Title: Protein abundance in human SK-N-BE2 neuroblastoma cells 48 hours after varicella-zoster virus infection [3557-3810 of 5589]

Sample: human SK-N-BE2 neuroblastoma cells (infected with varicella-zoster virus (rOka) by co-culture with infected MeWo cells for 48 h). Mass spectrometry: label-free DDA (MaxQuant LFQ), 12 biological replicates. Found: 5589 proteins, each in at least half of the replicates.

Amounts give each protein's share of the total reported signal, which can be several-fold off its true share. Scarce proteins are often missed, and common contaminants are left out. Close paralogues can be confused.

ROMO1 Reactive oxygen species modulator 1: 20 ppm, found in 11 of 12
FNDC3A Fibronectin type-III domain-containing protein 3A: 20 ppm
SMYD5 Protein-lysine N-trimethyltransferase SMYD5: 20 ppm
ERCC6L DNA excision repair protein ERCC-6-like: 20 ppm
APEH Acylamino-acid-releasing enzyme: 20 ppm
TASOR2 Protein TASOR 2: 19 ppm
KAT8 Histone acetyltransferase KAT8: 19 ppm
DDX55 ATP-dependent RNA helicase DDX55: 19 ppm
SHCBP1 SHC SH2 domain-binding protein 1: 19 ppm
GPAA1 GPI-anchor transamidase component GPAA1: 19 ppm
TMT1A Thiol S-methyltransferase TMT1A: 19 ppm
MT-ND5 NADH-ubiquinone oxidoreductase chain 5: 19 ppm
CD59 CD59 glycoprotein: 19 ppm
TLK2 Serine/threonine-protein kinase tousled-like 2: 19 ppm
BOLA1 BolA-like protein 1: 19 ppm
CERT1 Ceramide transfer protein: 19 ppm
TFCP2 Alpha-globin transcription factor CP2: 19 ppm
NDRG4 Protein NDRG4: 19 ppm, found in 10 of 12
SUMF2 Inactive C-alpha-formylglycine-generating enzyme 2: 19 ppm
AAR2 Protein AAR2 homolog: 19 ppm
EPHX2 Bifunctional epoxide hydrolase 2: 19 ppm, found in 11 of 12
ALDH1L1 Cytosolic 10-formyltetrahydrofolate dehydrogenase: 19 ppm
ZNF148 Zinc finger protein 148: 19 ppm
PACSIN3 Protein kinase C and casein kinase substrate in neurons protein 3: 19 ppm
CD320 CD320 antigen: 19 ppm, found in 11 of 12
APPL1 DCC-interacting protein 13-alpha: 19 ppm
SLC30A7 Zinc transporter 7: 19 ppm
PSMF1 Proteasome inhibitor PI31 subunit: 19 ppm
UBL4A Ubiquitin-like protein 4A: 19 ppm
PTPN23 Tyrosine-protein phosphatase non-receptor type 23: 19 ppm
CYFIP2 Cytoplasmic FMR1-interacting protein 2: 19 ppm
HSF1 Heat shock factor protein 1: 19 ppm
ASF1B Histone chaperone ASF1B: 19 ppm, found in 9 of 12
MTF2 Metal-response element-binding transcription factor 2: 19 ppm
POM121 Nuclear envelope pore membrane protein POM 121: 19 ppm
NAPB Beta-soluble NSF attachment protein: 19 ppm
FCF1 rRNA-processing protein FCF1 homolog: 19 ppm
NT5DC2 5'-nucleotidase domain-containing protein 2: 19 ppm
CSRP2 Cysteine and glycine-rich protein 2: 19 ppm
MVD Diphosphomevalonate decarboxylase: 19 ppm
MICAL3 [F-actin]-monooxygenase MICAL3: 19 ppm
GGA1 ADP-ribosylation factor-binding protein GGA1: 19 ppm
SLC30A1 Proton-coupled zinc antiporter SLC30A1: 19 ppm
SAMD1 Sterile alpha motif domain-containing protein 1: 19 ppm
CLMP CXADR-like membrane protein: 19 ppm
ELMO1 Engulfment and cell motility protein 1: 19 ppm
GSE1 Genetic suppressor element 1: 19 ppm
REEP4 Receptor expression-enhancing protein 4: 19 ppm
MCFD2 Multiple coagulation factor deficiency protein 2: 19 ppm, found in 11 of 12
TCF25 Ribosome quality control complex subunit TCF25: 19 ppm
SYT11 Synaptotagmin-11: 19 ppm
COMMD9 COMM domain-containing protein 9: 19 ppm
ATG2B Autophagy-related protein 2 homolog B: 19 ppm
TLN2 Talin-2: 19 ppm
CSRP1 Cysteine and glycine-rich protein 1: 19 ppm
TTC9C Tetratricopeptide repeat protein 9C: 19 ppm
ZFHX4 Zinc finger homeobox protein 4: 19 ppm
KIAA2013 Uncharacterized protein KIAA2013: 19 ppm
VPS13A Intermembrane lipid transfer protein VPS13A: 19 ppm
ACTR1B Beta-centractin: 19 ppm
TMED5 Transmembrane emp24 domain-containing protein 5: 19 ppm
SAR1B Small COPII coat GTPase SAR1B: 19 ppm, found in 11 of 12
REPS1 RalBP1-associated Eps domain-containing protein 1: 19 ppm
SHOC2 Leucine-rich repeat protein SHOC-2: 19 ppm
PARVA Alpha-parvin: 19 ppm
DNAJC12 DnaJ homolog subfamily C member 12: 19 ppm
PTPN12 Tyrosine-protein phosphatase non-receptor type 12: 19 ppm
NADK2 NAD kinase 2, mitochondrial: 19 ppm
CNOT10 CCR4-NOT transcription complex subunit 10: 19 ppm
SS18 Protein SSXT: 18 ppm
HOXC4 Homeobox protein Hox-C4: 18 ppm
CYB5R1 NADH-cytochrome b5 reductase 1: 18 ppm
VAV2 Guanine nucleotide exchange factor VAV2: 18 ppm
TPP1 Tripeptidyl-peptidase 1: 18 ppm, found in 10 of 12
SWAP70 Switch-associated protein 70: 18 ppm
MSTO1 Protein misato homolog 1: 18 ppm
COA6 Cytochrome c oxidase assembly factor 6 homolog: 18 ppm
TBX3 T-box transcription factor TBX3: 18 ppm
PIP4K2C Phosphatidylinositol 5-phosphate 4-kinase type-2 gamma: 18 ppm
KANK4 KN motif and ankyrin repeat domain-containing protein 4: 18 ppm
EMC8 ER membrane protein complex subunit 8: 18 ppm, found in 10 of 12
PHF2 Lysine-specific demethylase PHF2: 18 ppm
POLD3 DNA polymerase delta subunit 3: 18 ppm
AACS Acetoacetyl-CoA synthetase: 18 ppm
TOE1 Target of EGR1 protein 1: 18 ppm
MIDEAS Mitotic deacetylase-associated SANT domain protein: 18 ppm
ABHD11 sn-1-specific diacylglycerol lipase ABHD11: 18 ppm
JMJD1C Probable JmjC domain-containing histone demethylation protein 2C: 18 ppm
SHMT1 Serine hydroxymethyltransferase, cytosolic: 18 ppm
TASOR Protein TASOR: 18 ppm
UBE2E2/UBE2E3/UBE2E1 Ubiquitin-conjugating enzyme E2 E2: 18 ppm
CTDP1 RNA polymerase II subunit A C-terminal domain phosphatase: 18 ppm
TCEAL4 Transcription elongation factor A protein-like 4: 18 ppm
POGLUT3 Protein O-glucosyltransferase 3: 18 ppm
CWF19L2 CWF19-like protein 2: 18 ppm
DDX3Y ATP-dependent RNA helicase DDX3Y: 18 ppm
TMEM209 Transmembrane protein 209: 18 ppm
HDAC1 Histone deacetylase 1: 18 ppm
VWA8 von Willebrand factor A domain-containing protein 8: 18 ppm
PALLD Palladin: 18 ppm
SOS1 Son of sevenless homolog 1: 18 ppm
AIDA Axin interactor, dorsalization-associated protein: 18 ppm
TMF1 TATA element modulatory factor: 18 ppm
RAPH1 Ras-associated and pleckstrin homology domains-containing protein 1: 18 ppm
VEZT Vezatin: 18 ppm
RABEPK Rab9 effector protein with kelch motifs: 18 ppm
ANAPC2 Anaphase-promoting complex subunit 2: 18 ppm, found in 9 of 12
RBMXL1 RNA binding motif protein, X-linked-like-1: 18 ppm
ABI1 Abl interactor 1: 18 ppm
CARMIL2 Capping protein, Arp2/3 and myosin-I linker protein 2: 18 ppm
TAF10 Transcription initiation factor TFIID subunit 10: 18 ppm
HMBOX1 Homeobox-containing protein 1: 18 ppm
SRGAP2 SLIT-ROBO Rho GTPase-activating protein 2: 18 ppm
MTIF2 Translation initiation factor IF-2, mitochondrial: 18 ppm
ANKRD44 Serine/threonine-protein phosphatase 6 regulatory ankyrin repeat subunit B: 18 ppm
RBMX2 RNA-binding motif protein, X-linked 2: 18 ppm
FAHD2A/FAHD2B Oxaloacetate tautomerase FAHD2A, mitochondrial: 18 ppm
SCYL2 SCY1-like protein 2: 18 ppm
PDLIM7 PDZ and LIM domain protein 7: 18 ppm
CBX4 E3 SUMO-protein ligase CBX4: 18 ppm
ARPC5L Actin-related protein 2/3 complex subunit 5-like protein: 18 ppm
KLF16 Krueppel-like factor 16: 18 ppm
MGAT2 Alpha-1,6-mannosyl-glycoprotein 2-beta-N-acetylglucosaminyltransferase: 18 ppm
MYO19 Unconventional myosin-XIX: 18 ppm
SRSF4 Serine/arginine-rich splicing factor 4: 18 ppm
RAB11FIP1 Rab11 family-interacting protein 1: 18 ppm
NOB1 RNA-binding protein NOB1: 18 ppm
PRRX2 Paired mesoderm homeobox protein 2: 18 ppm
KCMF1 E3 ubiquitin-protein ligase KCMF1: 18 ppm
FANCD2 Fanconi anemia group D2 protein: 18 ppm
PLCB3 1-phosphatidylinositol 4,5-bisphosphate phosphodiesterase beta-3: 18 ppm
TMEM263 Transmembrane protein 263: 18 ppm
BABAM1 BRISC and BRCA1-A complex member 1: 18 ppm
CIAO2B Cytosolic iron-sulfur assembly component 2B: 18 ppm
NIBAN2 Protein Niban 2: 18 ppm
DPT Dermatopontin: 18 ppm, found in 11 of 12
LUC7L2 Putative RNA-binding protein Luc7-like 2: 17 ppm, found in 7 of 12
CHMP6 Charged multivesicular body protein 6: 17 ppm
EEF2K Eukaryotic elongation factor 2 kinase: 17 ppm
MRPS12 Small ribosomal subunit protein uS12m: 17 ppm
PEF1 Peflin: 17 ppm
TRIM27 Zinc finger protein RFP: 17 ppm
PANX1 Pannexin-1: 17 ppm
AAMDC Mth938 domain-containing protein: 17 ppm
OSGEPL1 tRNA N6-adenosine threonylcarbamoyltransferase, mitochondrial: 17 ppm
EME1 Structure-specific endonuclease subunit EME1: 17 ppm, found in 8 of 12
COX15 Heme A synthase COX15: 17 ppm
LIMD2 LIM domain-containing protein 2: 17 ppm
PNPLA6 Patatin-like phospholipase domain-containing protein 6: 17 ppm
ZNF687 Zinc finger protein 687: 17 ppm
GTPBP3 5-taurinomethyluridine-[tRNA] synthase subunit GTPB3, mitochondrial: 17 ppm, found in 11 of 12
PCCA Propionyl-CoA carboxylase alpha chain, mitochondrial: 17 ppm
MALSU1 Mitochondrial assembly of ribosomal large subunit protein 1: 17 ppm
CEP97 Centrosomal protein of 97 kDa: 17 ppm
NAB2 NGFI-A-binding protein 2: 17 ppm, found in 11 of 12
SETD1A Histone-lysine N-methyltransferase SETD1A: 17 ppm
CNOT2 CCR4-NOT transcription complex subunit 2: 17 ppm
STX6 Syntaxin-6: 17 ppm
RCC1L RCC1-like G exchanging factor-like protein: 17 ppm
KATNB1 Katanin p80 WD40 repeat-containing subunit B1: 17 ppm
NUDCD3 NudC domain-containing protein 3: 17 ppm
ERI3 ERI1 exoribonuclease 3: 17 ppm
COX7A2L Cytochrome c oxidase subunit 7A2-like, mitochondrial: 17 ppm, found in 11 of 12
VPS16 Vacuolar protein sorting-associated protein 16 homolog: 17 ppm
ECE1 Endothelin-converting enzyme 1: 17 ppm
NRAS GTPase NRas: 17 ppm
MRPS33 Small ribosomal subunit protein mS33: 17 ppm
SEPTIN10 Septin-10: 17 ppm
ACSF3 Malonate--CoA ligase ACSF3, mitochondrial: 17 ppm
DDI2 Protein DDI1 homolog 2: 17 ppm
ADGRL2 Adhesion G protein-coupled receptor L2: 17 ppm
TTC28 Tetratricopeptide repeat protein 28: 17 ppm
PPM1F Protein phosphatase 1F: 17 ppm
TUT1 Speckle targeted PIP5K1A-regulated poly(A) polymerase: 17 ppm
POLR3B DNA-directed RNA polymerase III subunit RPC2: 17 ppm
RAP2C Ras-related protein Rap-2c: 17 ppm
MSMO1 Methylsterol monooxygenase 1: 17 ppm
GPATCH11 G patch domain-containing protein 11: 17 ppm
KDM3A Lysine-specific demethylase 3A: 17 ppm
SEL1L Protein sel-1 homolog 1: 17 ppm
CLPTM1 Putative lipid scramblase CLPTM1: 17 ppm
LGALS3 Galectin-3: 17 ppm
TMTC3 Protein O-mannosyl-transferase TMTC3: 17 ppm
CDK2AP1 Cyclin-dependent kinase 2-associated protein 1: 17 ppm, found in 11 of 12
NFRKB Nuclear factor related to kappa-B-binding protein: 17 ppm
VARS2 Valine--tRNA ligase, mitochondrial: 17 ppm
FXYD6 FXYD domain-containing ion transport regulator 6: 17 ppm
TGS1 Trimethylguanosine synthase: 17 ppm
BORCS5 BLOC-1-related complex subunit 5: 17 ppm
EFHD2 EF-hand domain-containing protein D2: 17 ppm
H0YC42 Tumor protein D52: 17 ppm
C2orf49 Ashwin: 17 ppm
PIGK GPI-anchor transamidase: 17 ppm
ALG2 Alpha-1,3/1,6-mannosyltransferase ALG2: 17 ppm
GOLM1 Golgi membrane protein 1: 17 ppm
BARD1 BRCA1-associated RING domain protein 1: 17 ppm
LAMTOR2 Ragulator complex protein LAMTOR2: 17 ppm
CDKN2C Cyclin-dependent kinase 4 inhibitor C: 17 ppm
VMP1 Vacuole membrane protein 1: 17 ppm
GPN1 GPN-loop GTPase 1: 17 ppm
IGF1R Insulin-like growth factor 1 receptor: 17 ppm
ACYP1 Acylphosphatase-1: 17 ppm
DUSP3 Dual specificity protein phosphatase 3: 17 ppm
LRSAM1 E3 ubiquitin-protein ligase LRSAM1: 17 ppm
NCDN Neurochondrin: 17 ppm
SLC12A2 Solute carrier family 12 member 2: 17 ppm
HEATR5B HEAT repeat-containing protein 5B: 17 ppm
CPNE8 Copine-8: 16 ppm
BRK1 Protein BRICK1: 16 ppm
GRK2 Beta-adrenergic receptor kinase 1: 16 ppm
HEBP2 Heme-binding protein 2: 16 ppm
TRIM26 Tripartite motif-containing protein 26: 16 ppm
VKORC1 Vitamin K epoxide reductase complex subunit 1: 16 ppm, found in 7 of 12
UBL7 Ubiquitin-like protein 7: 16 ppm, found in 11 of 12
SMAD2 Mothers against decapentaplegic homolog 2: 16 ppm
GABARAP/GABARAPL1 Gamma-aminobutyric acid receptor-associated protein: 16 ppm
GNG2 Guanine nucleotide-binding protein G(I)/G(S)/G(O) subunit gamma-2: 16 ppm, found in 11 of 12
OSBPL11 Oxysterol-binding protein-related protein 11: 16 ppm
CCDC134 Coiled-coil domain-containing protein 134: 16 ppm
SCFD2 Sec1 family domain-containing protein 2: 16 ppm
H2BC13 Histone H2B type 1-L: 16 ppm, found in 8 of 12
MBOAT2 Membrane-bound glycerophospholipid O-acyltransferase 2: 16 ppm
SYNM Synemin: 16 ppm
TAF4 Transcription initiation factor TFIID subunit 4: 16 ppm
ZNF346 Zinc finger protein 346: 16 ppm
RBMS1 RNA-binding motif, single-stranded-interacting protein 1: 16 ppm, found in 11 of 12
PBX1 Pre-B-cell leukemia transcription factor 1: 16 ppm
PUS3 tRNA pseudouridine(38/39) synthase: 16 ppm
MAOA Amine oxidase [flavin-containing] A: 16 ppm
BCR Breakpoint cluster region protein: 16 ppm
NDUFB1 NADH dehydrogenase [ubiquinone] 1 beta subcomplex subunit 1: 16 ppm
HERC4 Probable E3 ubiquitin-protein ligase HERC4: 16 ppm
NDUFB7 NADH dehydrogenase [ubiquinone] 1 beta subcomplex subunit 7: 16 ppm
MRPL57 Large ribosomal subunit protein mL63: 16 ppm, found in 9 of 12
OVCA2 Esterase OVCA2: 16 ppm, found in 11 of 12
REPIN1 DNA-binding protein REPIN1: 16 ppm
TIMM29 Mitochondrial import inner membrane translocase subunit Tim29: 16 ppm
ARMC8 Armadillo repeat-containing protein 8: 16 ppm
JAM3 Junctional adhesion molecule C: 16 ppm
POLR2L DNA-directed RNA polymerases I, II, and III subunit RPABC5: 16 ppm, found in 11 of 12
PEX19/DCAF8 Peroxisomal biogenesis factor 19: 16 ppm
CLIP1 CAP-Gly domain-containing linker protein 1: 16 ppm
ZNF609 Zinc finger protein 609: 16 ppm
PSMG3 Proteasome assembly chaperone 3: 16 ppm
NCOA2 Nuclear receptor coactivator 2: 16 ppm
CYBC1 Cytochrome b-245 chaperone 1: 16 ppm
UBE2H Ubiquitin-conjugating enzyme E2 H: 16 ppm
HEATR6 HEAT repeat-containing protein 6: 16 ppm
ARMT1 Damage-control phosphatase ARMT1: 16 ppm
HSD17B7 3-keto-steroid reductase/17-beta-hydroxysteroid dehydrogenase 7: 16 ppm
VPS33A Vacuolar protein sorting-associated protein 33A: 16 ppm
HGH1 Protein HGH1 homolog: 16 ppm
AFG2B ATPase family gene 2 protein homolog B: 16 ppm
GHDC GH3 domain-containing protein: 16 ppm